Cavia porcellus KIF21A (Uncharacterized protein)

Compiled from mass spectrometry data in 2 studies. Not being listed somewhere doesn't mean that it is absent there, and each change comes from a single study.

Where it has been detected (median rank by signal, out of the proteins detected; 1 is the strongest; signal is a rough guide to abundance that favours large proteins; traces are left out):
- retina  #570 of 6600 (1 study)
- choroid  #1200 of 6700 (1 study)

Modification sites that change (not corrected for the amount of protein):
- S980 phosphorylation (XP_013004741.1): left ventricle free wall of guinea pig hearts; aortic constriction plus isoproterenol heart failure vs sham control: 2x higher (n=4)
- S980 phosphorylation (XP_013004741.1): left ventricle free wall of guinea pig hearts; SB p38 inhibitor treatment vs no inhibitor, both in aortic constriction plus isoproterenol heart failure: 1.9x lower (n=4)